Proteins near TurboID-UPF1 compared with TurboID alone in wild-type human Flp-In T-REx 293 cells

UPF1 is the central RNA helicase of nonsense-mediated mRNA decay. TurboID is a fast biotin ligase that tags proteins in close proximity. Wild-type HEK293-derived Flp-In T-REx cells, treated with control siRNA, expressed cumate-induced FLAG-TurboID-UPF1 or FLAG-TurboID alone. After a 15-minute biotin pulse, biotinylated proteins were captured on streptavidin.

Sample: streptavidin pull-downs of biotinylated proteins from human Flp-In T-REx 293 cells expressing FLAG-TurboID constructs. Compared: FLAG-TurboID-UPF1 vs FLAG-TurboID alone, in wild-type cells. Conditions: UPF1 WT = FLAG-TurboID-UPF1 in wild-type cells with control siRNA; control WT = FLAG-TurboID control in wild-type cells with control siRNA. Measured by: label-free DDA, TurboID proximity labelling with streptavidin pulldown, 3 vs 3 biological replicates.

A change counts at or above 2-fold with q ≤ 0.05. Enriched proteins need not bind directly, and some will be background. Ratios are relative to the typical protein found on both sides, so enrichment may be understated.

Of 821 proteins tested, 46 were enriched.

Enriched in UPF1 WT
Regulator of nonsense transcripts 1 (UPF1) | 66-fold
Double-stranded RNA-binding protein Staufen homolog 2 (STAU2) | 29-fold
Trinucleotide repeat-containing gene 6B protein (TNRC6B) | 25-fold
Protein LSM12 (LSM12) | 3.5-fold
Ras GTPase-activating protein-binding protein 1 (G3BP1) | 3.5-fold
Protein argonaute-2 (AGO2) | 3.3-fold
GRB10-interacting GYF protein 2 (GIGYF2) | 3-fold
Ataxin-2-like protein (ATXN2L) | 2.6-fold
Drebrin-like protein (DBNL) | 2.5-fold
Zinc finger CCCH-type antiviral protein 1 (ZC3HAV1) | 2.2-fold
Retrotransposon-derived protein PEG10 (PEG10) | 2.1-fold

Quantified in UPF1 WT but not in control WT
Constitutive coactivator of PPAR-gamma-like protein 1 (FAM120A) | 3/3 replicates
Regulator of nonsense transcripts 2 (UPF2) | 3/3 replicates
YTH domain-containing family protein 2 (YTHDF2) | 3/3 replicates
Regulator of nonsense transcripts 3B (UPF3B) | 3/3 replicates
Nonsense-mediated mRNA decay factor SMG7 (SMG7) | 3/3 replicates
SUZ RNA-binding domain-containing (SZRD1) | 3/3 replicates
Kinesin-like protein KIF3B (KIF3B) | 3/3 replicates
Zyxin (ZYX) | 3/3 replicates
Nonsense-mediated mRNA decay factor SMG9 (SMG9) | 3/3 replicates
Kinesin-like protein KIF3A (KIF3A) | 3/3 replicates
WD repeat-containing protein 1 (WDR1) | 3/3 replicates
Protein phosphatase inhibitor 2 (PPP1R2/PPP1R2B) | 3/3 replicates
Alpha-endosulfine (ENSA) | 3/3 replicates
PDZ and LIM domain protein 5 (PDLIM5) | 3/3 replicates
Tight junction protein 2 (TJP2) | 3/3 replicates
Septin-2 (SEPTIN2) | 3/3 replicates
Glutaredoxin-3 (GLRX3) | 3/3 replicates
Misshapen-like kinase 1 (MINK1) | 3/3 replicates
Staphylococcal nuclease domain-containing protein 1 (SND1) | 3/3 replicates
Mitotic checkpoint serine/threonine-protein kinase BUB1 beta (BUB1B) | 3/3 replicates
Proliferation-associated protein 2G4 (PA2G4) | 3/3 replicates
E3 ubiquitin-protein ligase ZNF598 (ZNF598) | 3/3 replicates
DNA repair protein RAD50 (RAD50) | 3/3 replicates
RalBP1-associated Eps domain-containing protein 1 (REPS1) | 3/3 replicates
Mini-chromosome maintenance complex-binding protein (MCMBP) | 3/3 replicates
LIM domain and actin-binding protein 1 (LIMA1) | 3/3 replicates
Charged multivesicular body protein 2b (CHMP2B) | 3/3 replicates
Adenine phosphoribosyltransferase (APRT) | 3/3 replicates
Cystathionine beta-synthase (CBS) | 3/3 replicates
Deoxyuridine 5'-triphosphate nucleotidohydrolase, mitochondrial (DUT) | 3/3 replicates
Sorbin and SH3 domain-containing protein 1 (SORBS1) | 3/3 replicates
Erbin (ERBIN) | 3/3 replicates
Centrosome-associated protein ALMS1 (ALMS1) | 3/3 replicates
Nondiscriminating glutamyl-tRNA synthetase EARS2, mitochondrial (EARS2) | 3/3 replicates
Protein PRRC2B (PRRC2B) | 3/3 replicates

Known UPF1 partners (UPF2, UPF3B, SMG7, SMG9, STAU2) rank alongside microRNA silencing components (AGO2, TNRC6B) and stress-granule proteins (G3BP1, ATXN2L). Proximity labelling marks neighbours within a short radius, so not every enriched protein binds UPF1 directly.